## Drosophila melanogaster Wdfy2 (LD41958p)

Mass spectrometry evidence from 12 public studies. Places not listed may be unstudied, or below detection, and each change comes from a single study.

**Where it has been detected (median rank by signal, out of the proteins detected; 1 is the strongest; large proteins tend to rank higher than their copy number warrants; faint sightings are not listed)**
* prepupa; no. 1300 of 6900 (1 study)
* midgut; no. 780 of 2400 (1 study)
* head; no. 1200 of 5300 (3 studies, 1000 to 1800)
* S2 cells (Drosophila melanogaster with Cricket paralysis virus); no. 610 of 1400 (1 study)
* S2 cells; no. 620 of 1400 (1 study)
* embryo; no. 920 of 1600 (1 study)
* larva; no. 1700 of 5100 (2 studies, 1600 to 1800)
* testis; no. 1900 of 5700 (1 study)

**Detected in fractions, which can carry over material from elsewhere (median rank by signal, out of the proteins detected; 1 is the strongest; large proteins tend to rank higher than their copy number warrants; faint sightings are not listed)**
* L2-4 cells, cytoplasm; no. 840 of 3300 (1 study)

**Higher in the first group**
* salm knockdown vs wild type, in indirect flight muscles of adult Drosophila melanogaster: 2.1-fold (n=2)

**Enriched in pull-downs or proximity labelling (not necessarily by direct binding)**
* active TurboID-Rab2 Q65L vs inactive TurboID-Rab2 S20N, in streptavidin pull-downs of biotinylated proteins from flies with pan-neuronal expression of TurboID-Rab2: 3.5-fold (n=4)

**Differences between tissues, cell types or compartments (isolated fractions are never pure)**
* jump muscle vs flight muscle, in Drosophila melanogaster: 1.7-fold higher (n=2)